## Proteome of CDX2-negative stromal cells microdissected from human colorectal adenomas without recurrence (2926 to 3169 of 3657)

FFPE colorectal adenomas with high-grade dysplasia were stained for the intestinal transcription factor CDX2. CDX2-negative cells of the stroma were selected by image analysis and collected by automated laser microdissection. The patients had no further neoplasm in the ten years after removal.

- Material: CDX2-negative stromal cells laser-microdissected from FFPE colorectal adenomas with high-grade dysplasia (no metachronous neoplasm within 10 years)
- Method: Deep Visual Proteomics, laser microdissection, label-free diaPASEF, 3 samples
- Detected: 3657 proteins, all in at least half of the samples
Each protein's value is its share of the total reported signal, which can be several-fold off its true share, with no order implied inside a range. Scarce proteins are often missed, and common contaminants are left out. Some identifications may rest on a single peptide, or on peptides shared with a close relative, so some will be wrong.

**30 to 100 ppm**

- A0A1W2PRB8, Cofactor required for Sp1 transcriptional activation subunit 6
- ABLIM1
- ACSF3
- ACSL1
- AHCYL1
- ANKRD22
- ANKRD44
- ANXA13
- APPL2
- ARHGEF16
- ATP5PF
- ATP6V1C1
- ATP8B1
- BAIAP2L1
- BCKDK
- BET1L
- BPNT2
- BTF3
- CCDC47
- CCDC50
- CCDC88B
- CDCP1
- CDH13
- CDK11A
- CES1
- CHMP5
- CHTOP
- CIAO2B
- CLASP2
- CLPX
- CMIP
- COMMD9
- CYB5A
- CYBA
- DCAF7
- DDX54
- DNM3
- EIF4EBP1
- EMG1
- EML3
- ENOPH1
- EPS15L1
- EVI2B
- F13A1
- FAHD1
- FAM83H
- FBLIM1
- FBXL8
- FKBP8
- GBE1
- GOLPH3
- GOLPH3L
- GTF3C3
- GUK1
- GZMA
- HOOK2
- HOOK3
- HYPK
- IFT27
- IGLV3-25
- IK
- IKBIP
- IPO7
- ITPK1
- ITPR1
- JAK1
- LEFTY1
- LIPA
- LRRC1
- LSG1
- LZIC
- MAP2K6
- MAP4K4
- MAP7D1
- MAPK10
- MPI
- MRPL23
- MRPL4
- MTHFD2
- MTX1
- NACC1
- NCBP1
- NCOR1
- NDUFB6
- NDUFS8
- NFATC2
- NIF3L1
- NOP9
- NPLOC4
- NUDT18
- PARP4
- PAWR
- PCYOX1L
- PDS5A
- PELP1
- PES1
- POC1B-GALNT4
- PODXL
- PON2
- PPP1R1B
- PPP1R2
- PPP2R5C
- PPP5C
- PRAM1
- PRRC2A
- PSMF1
- PSMG1
- RAB1B
- RAB23
- RAB4B
- RAB6D
- RANBP3
- RDH11
- RGS19
- RIDA
- RNF31
- ROCK1
- RP2
- RPIA
- SAP18
- SBNO1
- SERPINA4
- SERPINF1
- SERPINF2
- SF3A2
- SFXN4
- SGCD
- SLC67A1
- SLCO2B1
- SNRPF
- SNX6
- SPG11
- SPRYD4
- SPTB
- STAMBP
- STK26
- STUB1
- STX8
- SULT1A3
- SYMPK
- TACC1
- TAPBPL
- TBC1D17
- TGFB1
- THEMIS2
- THOP1
- TIMM8B
- TMEM179B
- TMEM192
- TMEM70
- TOR1B
- TPD52
- TPP1
- TRPM4
- TRRAP
- TUBGCP2
- UBA5
- UBE2J1
- UBE4A
- UBE4B
- USP8
- VPS16
- VPS51
- WASHC3
- WASHC4
- WASHC5
- WDR11
- XYLB
- YY1
- ZCCHC8

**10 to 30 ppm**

- ABCD1
- ABHD12
- ACACA
- ACAD8
- AGPS
- AIMP2
- ARL2
- BAK1
- BLMH
- CASP8
- CHMP6
- COL7A1
- DDX56
- DPP9
- DYNC1LI1
- DYNLL1
- ERLIN1
- ESAM
- EXOC5
- FXR2
- GCLM
- GLRX5
- GNE
- GPAA1
- GTPBP1
- HACD3
- KDM1A
- KDM2A
- LCMT1
- LGMN
- LRPAP1
- LSM1
- LZTFL1
- MAPK14
- MCL1
- MT-ATP6
- MYL4
- NDUFAF2
- NIFK
- NNMT
- NOB1
- NQO1
- NRBP1
- NUP43
- PEX5
- PFDN4
- PHC3
- PIN1
- PPP1R13L
- PTRH2
- PXDN
- RAI14
- RAP2B
- RCSD1
- RFC2
- SCAF4
- SDC4
- SIRT2
- SMC2
- SPAG9
- SQSTM1
- SVIL
- TBC1D5
- THG1L
- TMEM263
- TMEM30B
- TNS2
- TOM1
- TRAM1
- TSC22D4
- UBE2D1
- UBE2L3
- UBE3C
- UBXN4